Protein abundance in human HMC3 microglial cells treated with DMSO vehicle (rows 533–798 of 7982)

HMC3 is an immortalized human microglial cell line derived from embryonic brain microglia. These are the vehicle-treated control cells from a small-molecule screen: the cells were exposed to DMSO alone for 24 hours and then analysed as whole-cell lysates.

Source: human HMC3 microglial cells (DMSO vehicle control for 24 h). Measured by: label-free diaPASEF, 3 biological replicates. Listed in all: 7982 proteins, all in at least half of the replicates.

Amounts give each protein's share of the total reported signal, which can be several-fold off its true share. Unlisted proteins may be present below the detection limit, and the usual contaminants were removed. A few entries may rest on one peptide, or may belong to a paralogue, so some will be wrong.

533. Regulator of microtubule dynamics protein 3 (RMDN3)  0.04%
534. Y-box-binding protein 3 (YBX3/YBX1/YBX2)  0.04%
535. Apolipoprotein L2 (APOL2)  0.04%
536. Non-histone chromosomal protein HMG-14 (HMGN1)  0.04%
537. Transmembrane protein 43 (TMEM43)  0.04%
538. D-3-phosphoglycerate dehydrogenase (PHGDH)  0.04%
539. Splicing factor 3A subunit 3 (SF3A3)  0.039%
540. Chromobox protein homolog 3 (CBX3)  0.039%
541. OCIA domain-containing protein 1 (OCIAD1)  0.039%
542. Lysosomal protective protein (CTSA)  0.039%
543. Spliceosome RNA helicase DDX39B (DDX39B)  0.039%
544. Reticulocalbin-2 (RCN2)  0.039%
545. Ras-related protein Rab-1A (RAB1A)  0.039%
546. Signal peptide peptidase (HM13)  0.039%
547. SWI/SNF complex subunit SMARCC2 (SMARCC2/SMARCC1)  0.039%
548. Heme oxygenase 2 (HMOX2)  0.039%
549. Pre-mRNA-processing factor 19 (PRPF19)  0.039%
550. Regulation of nuclear pre-mRNA domain-containing protein 1B (RPRD1B)  0.039%
551. NADH dehydrogenase [ubiquinone] 1 alpha subcomplex subunit 13 (NDUFA13)  0.039%
552. Serine/arginine repetitive matrix protein 2 (SRRM2)  0.039%
553. Dihydrolipoyl dehydrogenase, mitochondrial (DLD)  0.039%
554. Scaffold attachment factor B1 (SAFB)  0.038%
555. Translocon-associated protein subunit gamma (SSR3)  0.038%
556. Small ribosomal subunit protein uS15 (RPS13)  0.038%
557. RNA cytidine acetyltransferase (NAT10)  0.038%
558. Inhibitor of nuclear factor kappa-B kinase-interacting protein (IKBIP)  0.038%
559. ERO1-like protein alpha (ERO1A)  0.038%
560. High mobility group protein B2 (HMGB2)  0.038%
561. Ribosomal RNA small subunit methyltransferase NEP1 (EMG1)  0.038%
562. Pyruvate dehydrogenase E1 component subunit beta, mitochondrial (PDHB)  0.038%
563. Dynamin-like GTPase OPA1, mitochondrial (OPA1)  0.038%
564. Chondroitin sulfate proteoglycan 4 (CSPG4)  0.038%
565. Sodium/potassium-transporting ATPase subunit beta-1 (ATP1B1)  0.038%
566. Serine/threonine-protein phosphatase PP1-gamma catalytic subunit (PPP1CC)  0.038%
567. SUN domain-containing protein 2 (SUN2)  0.037%
568. Activated RNA polymerase II transcriptional coactivator p15 (SUB1)  0.037%
569. POTE ankyrin domain family member J (POTEJ)  0.037%
570. Charged multivesicular body protein 4b (CHMP4B)  0.037%
571. Cellular tumor antigen p53 (TP53)  0.037%
572. Replication protein A 14 kDa subunit (RPA3)  0.037%
573. Perilipin-3 (PLIN3)  0.037%
574. ATPase GET3 (GET3)  0.037%
575. Aldehyde dehydrogenase X, mitochondrial (ALDH1B1)  0.037%
576. U1 small nuclear ribonucleoprotein C (SNRPC)  0.037%
577. ATP-dependent RNA helicase DHX15 (DHX15)  0.037%
578. Eukaryotic translation initiation factor 3 subunit C (EIF3C)  0.037%
579. Mannosyl-oligosaccharide glucosidase (MOGS)  0.037%
580. DNA-dependent protein kinase catalytic subunit (PRKDC)  0.037%
581. Peroxiredoxin-4 (PRDX4)  0.037%
582. Clathrin light chain A (CLTA)  0.037%
583. Vinculin (VCL)  0.036%
584. CD2-associated protein (CD2AP)  0.036%
585. Acetyl-CoA acetyltransferase, mitochondrial (ACAT1)  0.036%
586. Bcl-2-associated transcription factor 1 (BCLAF1)  0.036%
587. SH3 domain-binding glutamic acid-rich-like protein 3 (SH3BGRL3)  0.036%
588. Pyrroline-5-carboxylate reductase 1, mitochondrial (PYCR1)  0.036%
589. Far upstream element-binding protein 1 (FUBP1)  0.036%
590. Vesicle-fusing ATPase (NSF)  0.036%
591. U5 small nuclear ribonucleoprotein 200 kDa helicase (SNRNP200)  0.036%
592. Eukaryotic translation initiation factor 2 subunit 1 (EIF2S1)  0.036%
593. Insulin-like growth factor 2 mRNA-binding protein 1 (IGF2BP1)  0.036%
594. Golgin subfamily A member 2 (GOLGA2)  0.035%
595. Tripeptidyl-peptidase 1 (TPP1)  0.035%
596. H/ACA ribonucleoprotein complex subunit DKC1 (DKC1)  0.035%
597. Mitochondrial import inner membrane translocase subunit TIM50 (TIMM50)  0.035%
598. Serine/arginine-rich splicing factor 5 (SRSF5)  0.035%
599. Proliferation-associated protein 2G4 (PA2G4)  0.035%
600. Moesin (MSN/RDX)  0.035%
601. Isocitrate dehydrogenase [NADP], mitochondrial (IDH2)  0.035%
602. Golgi apparatus protein 1 (GLG1)  0.035%
603. RNA-binding protein 39 (RBM39)  0.035%
604. Alpha-soluble NSF attachment protein (NAPA)  0.035%
605. cAMP-dependent protein kinase type I-alpha regulatory subunit (PRKAR1A)  0.035%
606. Catenin alpha-1 (CTNNA1)  0.035%
607. Nuclear pore glycoprotein p62 (NUP62)  0.035%
608. Mitochondrial import receptor subunit TOM5 homolog (TOMM5)  0.035%
609. Breast cancer metastasis-suppressor 1-like protein (BRMS1L)  0.035%
610. PAT complex subunit CCDC47 (CCDC47)  0.035%
611. Annexin A1 (ANXA1)  0.035%
612. Tubulin-like protein alpha-4B (TUBA4B)  0.035%
613. Peptidyl-prolyl cis-trans isomerase FKBP8 (FKBP8)  0.035%
614. Nucleolar transcription factor 1 (UBTF)  0.035%
615. Prostaglandin E synthase 3 (PTGES3)  0.035%
616. Signal recognition particle subunit SRP68 (SRP68)  0.035%
617. Regulator of chromosome condensation (RCC1)  0.034%
618. Sterol-4-alpha-carboxylate 3-dehydrogenase, decarboxylating (NSDHL)  0.034%
619. Apoptosis regulator BAX (BAX)  0.034%
620. 5-hydroxymethyl-dUMP N-hydrolase (DNPH1)  0.034%
621. TATA-binding protein-associated factor 2N (TAF15)  0.034%
622. Septin-2 (SEPTIN2)  0.034%
623. Protein mago nashi homolog (MAGOH/MAGOHB)  0.034%
624. Dynein light chain 1, cytoplasmic (DYNLL1/DYNLL2)  0.034%
625. Large ribosomal subunit protein mL50 (MRPL50)  0.034%
626. Cytochrome c oxidase subunit 6C (COX6C)  0.034%
627. Large ribosomal subunit protein eL14 (RPL14)  0.034%
628. Large ribosomal subunit protein eL28 (RPL28)  0.034%
629. Ubiquitin recognition factor in ER-associated degradation protein 1 (UFD1)  0.034%
630. Alpha-internexin (INA)  0.034%
631. WD repeat-containing protein 1 (WDR1)  0.034%
632. Ran GTPase-activating protein 1 (RANGAP1)  0.034%
633. RNA-binding protein 4B (RBM4B/RBM4)  0.034%
634. Microtubule-associated protein 4 (MAP4)  0.034%
635. Atlastin-3 (ATL3)  0.034%
636. Catechol O-methyltransferase (COMT)  0.033%
637. Pre-mRNA 3'-end-processing factor FIP1 (FIP1L1)  0.033%
638. Ragulator complex protein LAMTOR1 (LAMTOR1)  0.033%
639. Chromodomain-helicase-DNA-binding protein 3 (CHD3/CHD4/CHD5)  0.033%
640. Nuclear pore complex protein Nup153 (NUP153)  0.033%
641. FAS-associated factor 2 (FAF2)  0.033%
642. Ras-related protein Rab-10 (RAB10)  0.033%
643. Ephrin type-A receptor 2 (EPHA2)  0.033%
644. Mitotic checkpoint protein BUB3 (BUB3)  0.033%
645. 26S proteasome non-ATPase regulatory subunit 11 (PSMD11)  0.033%
646. Protein SON (SON)  0.033%
647. Eukaryotic initiation factor 4A-III (EIF4A3)  0.033%
648. Serum paraoxonase/arylesterase 2 (PON2)  0.033%
649. Signal recognition particle receptor subunit beta (SRPRB)  0.033%
650. Pinin (PNN)  0.033%
651. Nucleoprotein TPR (TPR)  0.033%
652. Zinc transporter SLC39A7 (SLC39A7)  0.033%
653. Scaffold attachment factor B2 (SAFB2)  0.033%
654. Glutathione S-transferase omega-1 (GSTO1)  0.033%
655. Eukaryotic translation initiation factor 4H (EIF4H)  0.033%
656. Large ribosomal subunit protein eL34 (RPL34)  0.033%
657. NADH dehydrogenase [ubiquinone] 1 alpha subcomplex subunit 8 (NDUFA8)  0.033%
658. RNA-binding protein Raly (RALY)  0.033%
659. Nucleoplasmin-3 (NPM3)  0.033%
660. SWI/SNF-related matrix-associated actin-dependent regulator of chromatin subfamily A member 5 (SMARCA5)  0.033%
661. Proteasome activator complex subunit 1 (PSME1)  0.032%
662. Far upstream element-binding protein 3 (FUBP3)  0.032%
663. DNA replication licensing factor MCM4 (MCM4)  0.032%
664. NADH dehydrogenase [ubiquinone] iron-sulfur protein 3, mitochondrial (NDUFS3)  0.032%
665. Apoptosis inhibitor 5 (API5)  0.032%
666. Hexokinase-1 (HK1)  0.032%
667. 26S proteasome regulatory subunit 6A (PSMC3)  0.032%
668. Exosome complex component MTR3 (EXOSC6)  0.032%
669. Very long-chain specific acyl-CoA dehydrogenase, mitochondrial (ACADVL)  0.032%
670. ADP-ribosylation factor GTPase-activating protein 1 (ARFGAP1)  0.032%
671. Platelet-activating factor acetylhydrolase IB subunit alpha2 (PAFAH1B2)  0.032%
672. Transmembrane protein 214 (TMEM214)  0.032%
673. Serine/arginine-rich splicing factor 10 (SRSF10)  0.032%
674. Dolichyl-diphosphooligosaccharide--protein glycosyltransferase subunit STT3A (STT3A)  0.032%
675. mRNA export factor RAE1 (RAE1)  0.032%
676. Acidic leucine-rich nuclear phosphoprotein 32 family member A (ANP32A)  0.032%
677. Succinate dehydrogenase [ubiquinone] iron-sulfur subunit, mitochondrial (SDHB)  0.032%
678. Four and a half LIM domains protein 2 (FHL2)  0.032%
679. Calponin-2 (CNN2)  0.031%
680. Peroxisomal multifunctional enzyme type 2 (HSD17B4)  0.031%
681. Lon protease homolog, mitochondrial (LONP1)  0.031%
682. Cytochrome b-c1 complex subunit 7 (UQCRB)  0.031%
683. Serine/threonine-protein phosphatase 2A 65 kDa regulatory subunit A alpha isoform (PPP2R1A)  0.031%
684. Mitochondrial import inner membrane translocase subunit Tim10 (TIMM10)  0.031%
685. Small ribosomal subunit protein uS5 (RPS2)  0.031%
686. Heterochromatin protein 1-binding protein 3 (HP1BP3)  0.031%
687. Membrane-bound acylglycerophosphatidylinositol O-acyltransferase MBOAT7 (MBOAT7)  0.031%
688. Transmembrane 9 superfamily member 3 (TM9SF3)  0.031%
689. ATP-dependent RNA helicase DDX18 (DDX18)  0.031%
690. Delta(24)-sterol reductase (DHCR24)  0.031%
691. ADP-ribosylation factor-like protein 6-interacting protein 1 (ARL6IP1)  0.031%
692. Superoxide dismutase [Mn], mitochondrial (SOD2)  0.031%
693. Calponin-3 (CNN3)  0.031%
694. ERO1-like protein beta (ERO1B/ERO1A)  0.031%
695. Splicing factor 3A subunit 1 (SF3A1)  0.031%
696. LIM and SH3 domain protein 1 (LASP1)  0.031%
697. Oligosaccharyltransferase complex subunit OSTC (OSTC)  0.031%
698. Mannose-P-dolichol utilization defect 1 protein (MPDU1)  0.03%
699. Large ribosomal subunit protein eL18 (RPL18)  0.03%
700. U5 small nuclear ribonucleoprotein 40 kDa protein (SNRNP40)  0.03%
701. SUMO-conjugating enzyme UBC9 (UBE2I)  0.03%
702. Phosphatidylinositol-binding clathrin assembly protein (PICALM)  0.03%
703. Aconitate hydratase, mitochondrial (ACO2)  0.03%
704. Small nuclear ribonucleoprotein F (SNRPF)  0.03%
705. Peptidyl-prolyl cis-trans isomerase FKBP3 (FKBP3)  0.03%
706. Zinc finger protein 185 (ZNF185)  0.03%
707. Paraspeckle component 1 (PSPC1)  0.03%
708. Spectrin beta chain, non-erythrocytic 2 (SPTBN2/SPTBN1)  0.03%
709. Cation-dependent mannose-6-phosphate receptor (M6PR)  0.03%
710. Apoptotic chromatin condensation inducer in the nucleus (ACIN1)  0.03%
711. Cadherin-2 (CDH2)  0.03%
712. PRA1 family protein 2 (PRAF2)  0.03%
713. LIM domain only protein 7 (LMO7)  0.03%
714. Talin-1 (TLN1)  0.03%
715. Malate dehydrogenase, cytoplasmic (MDH1)  0.03%
716. Chromobox protein homolog 2 (CBX2)  0.03%
717. UMP-CMP kinase (CMPK1)  0.03%
718. Small ribosomal subunit protein uS8 (RPS15A)  0.03%
719. NADH dehydrogenase [ubiquinone] 1 alpha subcomplex subunit 9, mitochondrial (NDUFA9)  0.03%
720. Probable rRNA-processing protein EBP2 (EBNA1BP2)  0.03%
721. F-actin-capping protein subunit alpha-2 (CAPZA2/CAPZA1)  0.03%
722. 116 kDa U5 small nuclear ribonucleoprotein component (EFTUD2)  0.03%
723. Large ribosomal subunit protein eL24 (RPL24)  0.03%
724. Protein LSM12 (LSM12)  0.029%
725. RNA-binding protein with serine-rich domain 1 (RNPS1)  0.029%
726. Gamma-glutamyl hydrolase (GGH)  0.029%
727. Cytosol aminopeptidase (LAP3)  0.029%
728. Actin-related protein 2/3 complex subunit 3 (ARPC3)  0.029%
729. Rac GTPase-activating protein 1 (RACGAP1)  0.029%
730. HLA class I histocompatibility antigen, B alpha chain (HLA-B/HLA-A)  0.029%
731. RNA-binding protein 33 (RBM33)  0.029%
732. Parkinson disease protein 7 (PARK7)  0.029%
733. Dolichyl-diphosphooligosaccharide--protein glycosyltransferase subunit 2 (RPN2)  0.029%
734. Guanine nucleotide-binding protein G(i) subunit alpha-3 (GNAI3)  0.029%
735. Cytochrome b-c1 complex subunit Rieske, mitochondrial (UQCRFS1)  0.029%
736. H/ACA ribonucleoprotein complex subunit 2 (NHP2)  0.029%
737. EH domain-containing protein 2 (EHD2)  0.029%
738. cAMP-dependent protein kinase type II-alpha regulatory subunit (PRKAR2A)  0.029%
739. RNA-binding protein 6 (RBM6)  0.029%
740. Small ubiquitin-related modifier 3 (SUMO3/SUMO2)  0.029%
741. Signal peptidase complex subunit 1 (SPCS1)  0.029%
742. Dynein light chain roadblock-type 1 (DYNLRB1)  0.028%
743. Procollagen galactosyltransferase 1 (COLGALT1)  0.028%
744. Follistatin-related protein 1 (FSTL1)  0.028%
745. Nuclear pore complex protein Nup88 (NUP88)  0.028%
746. Protein transport protein Sec24C (SEC24C)  0.028%
747. Nuclear autoantigenic sperm protein (NASP)  0.028%
748. Basal cell adhesion molecule (BCAM)  0.028%
749. Unconventional myosin-Ic (MYO1C)  0.028%
750. Small ribosomal subunit protein mS34 (MRPS34)  0.028%
751. Serine/arginine-rich splicing factor 11 (SRSF11)  0.028%
752. Very-long-chain enoyl-CoA reductase (TECR)  0.028%
753. Cysteine and glycine-rich protein 1 (CSRP1)  0.028%
754. Muscleblind-like protein 1 (MBNL1)  0.028%
755. Beta-hexosaminidase subunit beta (HEXB)  0.028%
756. PHD finger-like domain-containing protein 5A (PHF5A)  0.028%
757. Electrogenic aspartate/glutamate antiporter SLC25A12, mitochondrial (SLC25A12/SLC25A13)  0.028%
758. Transmembrane emp24 domain-containing protein 1 (TMED1)  0.028%
759. WD repeat-containing protein 18 (WDR18)  0.028%
760. Probable ATP-dependent RNA helicase DDX47 (DDX47)  0.028%
761. Adipocyte plasma membrane-associated protein (APMAP)  0.028%
762. Spectrin beta chain, erythrocytic (SPTB/SPTBN1)  0.028%
763. Nuclear pore complex protein Nup98-Nup96 (NUP98)  0.028%
764. Ran-specific GTPase-activating protein (RANBP1)  0.028%
765. ATP synthase F(0) complex subunit e, mitochondrial (ATP5ME)  0.028%
766. ATP synthase peripheral stalk subunit b, mitochondrial (ATP5PB)  0.028%
767. TAR DNA-binding protein 43 (TARDBP)  0.028%
768. Multifunctional procollagen lysine hydroxylase and glycosyltransferase LH3 (PLOD3)  0.027%
769. C-1-tetrahydrofolate synthase, cytoplasmic (MTHFD1)  0.027%
770. Aspartyl/asparaginyl beta-hydroxylase (ASPH)  0.027%
771. Ubiquitin-fold modifier 1 (UFM1)  0.027%
772. Elongin-C (ELOC)  0.027%
773. Voltage-gated inwardly rectifying potassium channel KCNH2 (KCNH2)  0.027%
774. High mobility group protein HMGI-C (HMGA2)  0.027%
775. RNA-binding protein FXR1 (FXR1/FXR2/FMR1)  0.027%
776. Tumor necrosis factor receptor superfamily member 5 (CD40)  0.027%
777. Serine palmitoyltransferase 1 (SPTLC1)  0.027%
778. Exosome complex component RRP40 (EXOSC3)  0.027%
779. Lysosomal Pro-X carboxypeptidase (PRCP)  0.027%
780. Ras GTPase-activating-like protein IQGAP1 (IQGAP1)  0.027%
781. Large ribosomal subunit protein mL62 (MRPL58)  0.027%
782. Large ribosomal subunit protein bL17m (MRPL17)  0.027%
783. SET domain-containing protein 4 (SETD4)  0.027%
784. Derlin-1 (DERL1)  0.027%
785. Cytoplasmic dynein 2 intermediate chain 1 (DYNC2I1)  0.027%
786. Lysosome-associated membrane glycoprotein 1 (LAMP1)  0.027%
787. Ras-related protein Rab-6A (RAB6A/RAB6B)  0.027%
788. Mitochondrial proton/calcium exchanger protein (LETM1)  0.027%
789. Hippocalcin-like protein 1 (HPCAL1/NCALD)  0.027%
790. Multiple inositol polyphosphate phosphatase 1 (MINPP1)  0.027%
791. Glucose-6-phosphate isomerase (GPI)  0.027%
792. Thioredoxin, mitochondrial (TXN2)  0.027%
793. Fatty acid CoA ligase Acsl3 (ACSL3)  0.027%
794. U1 small nuclear ribonucleoprotein A (SNRPA)  0.027%
795. Myelin expression factor 2 (MYEF2)  0.027%
796. Large ribosomal subunit protein uL13 (RPL13A)  0.026%
797. Lysosome-associated membrane glycoprotein 2 (LAMP2)  0.026%
798. Hsp90 co-chaperone Cdc37 (CDC37)  0.026%